== Complement C1q tumor necrosis factor-related protein 5 (C1QTNF5) in Homo sapiens [Q9BXJ0] ==

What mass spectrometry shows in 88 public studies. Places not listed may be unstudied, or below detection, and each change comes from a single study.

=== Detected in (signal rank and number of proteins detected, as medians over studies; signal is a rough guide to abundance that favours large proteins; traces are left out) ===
- meninges  no. 270 of 3100 (1 study)
- arterial media  no. 150 of 670 (1 study)
- inner limiting membrane  no. 180 of 670 (1 study)
- carotid atherosclerotic plaque  no. 620 of 4400 (1 study)
- temporal artery  no. 620 of 4200 (1 study)
- carotid artery  no. 460 of 2200 (1 study)
- occipital artery  no. 760 of 4200 (1 study)
- kidney endothelial cells  no. 1200 of 8500 (1 study)
- endothelial colony forming cells  no. 1200 of 8300 (1 study)
- cardiac endothelial cells  no. 1200 of 8400 (1 study)
- HUVEC  no. 1200 of 8500 (3 studies, 990 to 5500)
- liver endothelial cells  no. 1400 of 8400 (1 study)
- lung endothelial cells  no. 1400 of 8500 (1 study)
- cerebrospinal fluid  no. 500 of 1000 (11 studies, middle half 400 to 600)
- brain endothelial cells  no. 1500 of 8500 (1 study)
- epiretinal membrane  no. 580 of 1200 (1 study)
- aqueous humor  no. 590 of 1100 (3 studies, 460 to 710)
- outer annulus fibrosus  no. 700 of 1500 (1 study)
- blood outgrowth endothelial cells  no. 1800 of 8300 (1 study)
- retinal pigment epithelium  no. 1700 of 7100 (1 study)
- iPSC-derived retinal pigment epithelium  no. 1900 of 7600 (1 study)
- IMR-90 cells  no. 1900 of 7500 (1 study)
- liver metastasis  no. 2000 of 7000 (1 study)
- aortic endothelial cells  no. 1900 of 6100 (2 studies, 1300 to 2500)
- thoracic aorta  no. 2000 of 6800 (1 study)
- skull  no. 1800 of 4200 (2 studies, 680 to 2900)
- pancreatic tumor stroma  no. 1200 of 1900 (1 study)
- dermal microvascular endothelial cells  no. 2200 of 6500 (1 study)
- umbilical vein endothelial cells  no. 2100 of 5600 (2 studies, 1700 to 2500)
- amniotic fluid  no. 1200 of 1800 (1 study)
- iPSC-derived macrophages  no. 3100 of 9100 (1 study)
- internal thoracic artery endothelial cells  no. 1800 of 3000 (1 study)
- olfactory mucosa  no. 1900 of 3300 (1 study)
- cartilage chondrocytes  no. 2000 of 3100 (1 study)
- head and neck squamous cell carcinoma tumor  no. 3600 of 9200 (1 study)
- brain microvascular endothelial cells  no. 2900 of 5300 (1 study)
- coronary artery endothelial cells  no. 2700 of 3900 (2 studies, 2100 to 3300)
- pancreatic neuroendocrine neoplasm  no. 3600 of 7000 (1 study)
- hepatic stellate cells  no. 3500 of 6400 (1 study)
- pancreatic tumor  no. 4000 of 8200 (2 studies, 3700 to 4300)
- brain organoids (Homo sapiens with Oropouche virus)  no. 3300 of 5200 (1 study)
- metastatic pancreatic ductal adenocarcinoma tumor  no. 3900 of 7000 (1 study)
- cortical organoids  no. 3300 of 4800 (1 study)
- choroid plexus organoids  no. 3900 of 6300 (1 study)
- dermal fibroblasts  no. 4000 of 6400 (3 studies, 3000 to 4600)
- breast  no. 4300 of 7300 (1 study)
- substantia nigra  no. 3600 of 5200 (1 study)
- synovial membrane  no. 4200 of 7000 (1 study)
- cultured adipocytes  no. 4100 of 6000 (1 study)
- mesangial cells  no. 4600 of 6800 (1 study)
- breast tumor  no. 4600 of 6700 (1 study)
- SH-SY5Y cells  no. 5200 of 8400 (1 study)
- valve interstitial cells  no. 5200 of 7600 (1 study)
- lentoid bodies  no. 5900 of 8700 (1 study)
- colorectal tumor  no. 6400 of 10000 (1 study)
- Merkel cell carcinoma xenograft tumor (Homo sapiens with Mus musculus)  no. 6900 of 11000 (1 study)

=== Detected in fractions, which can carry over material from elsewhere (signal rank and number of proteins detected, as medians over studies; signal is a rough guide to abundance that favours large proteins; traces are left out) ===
- cerebral organoids, extracellular vesicles  no. 100 of 1300 (1 study)
- ARPE-19 cells, extracellular vesicles  no. 130 of 1700 (1 study)
- cerebral cortex, microvessels  no. 390 of 6100 (1 study)
- frontal cortex, sarkosyl-insoluble fraction  no. 300 of 2100 (1 study)
- cerebrospinal fluid, bead-enriched fraction  no. 230 of 880 (1 study)
- ASC52telo cells, extracellular vesicles  no. 530 of 3700 (1 study)
- HUVEC, culture medium  no. 560 of 3100 (1 study)
- ARPE-19 cells, early endosomes  no. 520 of 2600 (1 study)
- ARPE-19 cells, late endosomes  no. 690 of 2400 (1 study)
- IMR-90 cells, soluble fraction  no. 1400 of 7100 (1 study)

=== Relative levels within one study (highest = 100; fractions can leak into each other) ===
- HCC2157 cells 100, HCC1599 cells 31, BT-549 cells 18, MDA-MB-453 cells 18, down to MDA-MB-468 cells 15

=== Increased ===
- Alzheimer's disease vs age-matched controls, in angular gyrus of human brain, sarkosyl-insoluble fraction: 1.8× (n=44)
- osteogenic induction for 14 days vs growth medium (day 0), mock control cells, in human ASC/TERT1 adipose-derived mesenchymal stem cells carrying an empty vector: 12× (n=3)
- triple-negative breast tumor vs matched adjacent non-tumor tissue, in surgically resected breast tissue from patients with triple-negative breast cancer: 2.4× (n=9)
- 1% O2 vs 20% O2 for 7 days, in primary human coronary artery endothelial cells cultured for 7 days: quantified only in 1% O2 (n=5)
- conversion into adipocyte-like cells vs non-converted fibroblasts, in normal human dermal fibroblasts cultured in vitro: 4.4× (n=6)
- differentiated glioma cells vs glioma stem-like cells, in conditioned medium of patient-derived human glioblastoma cell lines MGG4, MGG6 and MGG8: quantified only in differentiated cells (n=3)
- ATTR amyloidosis vs AL amyloidosis, in formalin-fixed paraffin-embedded endomyocardial biopsies from human heart: 4.8× (n=28)
- TGF-β1 (48 h) vs untreated, in culture medium of human kidney PDGFRβ+ mesenchymal cells: 1.9× (n=3)
- TGFb1 (20 ng/ml, 5 h) vs untreated, both with control siRNA, in conditioned medium of immortalized Duchenne muscular dystrophy human myotubes: 3.5× (n=3)
- TGFb1 (20 ng/ml, 5 h) vs untreated, both with SETDB1 knockdown, in conditioned medium of immortalized Duchenne muscular dystrophy human myotubes: 2.8× (n=3)
- differentiation for 10 days vs undifferentiated, wild type, in human SH-SY5Y neuroblastoma cells: 2.7× (n=3)
- reconditioning with whole blood vs decellularized, in tissue-engineered human veins: 1.5× (n=15)
- aging vs control, in human WI-38 fibroblast cells: 2.7×

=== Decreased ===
- HSL siRNA knockdown vs control GFP siRNA, in conditioned medium of human adipocytes differentiated in culture from adipose-derived stem cells: 1.5× (n=8)
- severe calcific aortic stenosis vs non-stenotic controls, in aortic valve tissue from human patients: 2.9× (n=9)
- prototypic OROV BeAn infection vs mock, in brain organoids derived from human induced pluripotent stem cells: quantified only in Mock (n=3)
- HSV-1 infection 36 h vs 0 h, in human gingival fibroblasts cultured in vitro: 1.9× (n=3)
- serum starvation (0.01% FBS, 1 day) vs complete medium, in proliferative early-passage human IMR90 lung fibroblasts: 1.5× (n=3)
- iPSC 201B7 vs parental dermal fibroblasts, in human induced pluripotent stem cells 201B7 vs human dermal fibroblasts HDF1388 in culture: quantified only in Fibroblasts (n=3)
- 12 h after enzymatic dissociation vs undissociated monolayer, in human induced pluripotent stem cell-derived retinal pigment epithelium monolayers: 1.4× (n=3)
- 48 h after enzymatic dissociation vs undissociated monolayer, in human induced pluripotent stem cell-derived retinal pigment epithelium monolayers: 1.7× (n=3)
- rosiglitazone vs DMSO (4 days), in in vitro differentiated human SGBS adipocytes: 1.7× (n=4)
- 1 mM glyoxal (48 h) vs untreated, in primary human umbilical vein endothelial cells (HUVEC): 3× (n=4)

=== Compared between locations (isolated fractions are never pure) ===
- density fraction 7 (mitochondria-enriched EVs) vs fraction 4 (endo-lysosomal-enriched EVs), in extracellular vesicles isolated by density gradient from postmortem brain tissue of individuals with Alzheimer's disease: 2.7× higher (n=8)
- density fraction 8 vs fraction 1, in extracellular vesicles isolated by density gradient from postmortem brain tissue of individuals with Alzheimer's disease: 9.3× higher (n=5)
- hepatic stellate cells vs hepatocytes, in Homo sapiens: quantified only in Stellate cells (n=3)
- stroma vs tumor epithelium, in Homo sapiens: 3.5× higher (n=15)
- skull vs vertebra, in Homo sapiens: 4× higher (n=15)